LDBPK_332400 – Uncharacterized protein, Leishmania donovani [E9BPH9]

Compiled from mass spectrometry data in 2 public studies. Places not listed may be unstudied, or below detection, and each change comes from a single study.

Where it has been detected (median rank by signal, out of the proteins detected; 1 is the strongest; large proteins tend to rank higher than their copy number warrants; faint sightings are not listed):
cultured cells: no. 790 of 5800 (2 studies, 490 to 1100)
axenic amastigotes: no. 1100 of 2500 (1 study)

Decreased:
Leishmania donovani ornithine decarboxylase deletion (del-odc) promastigotes | 24 h putrescine starvation vs putrescine-supplemented 0 h | 1.6× (n=3)
Leishmania donovani ornithine decarboxylase deletion (del-odc) promastigotes | 48 h putrescine starvation vs putrescine-supplemented 0 h | 2.4× (n=3)
Leishmania donovani spermidine synthase deletion (del-spdsyn) promastigotes | 48 h spermidine starvation vs spermidine-supplemented 0 h | 1.6× (n=3)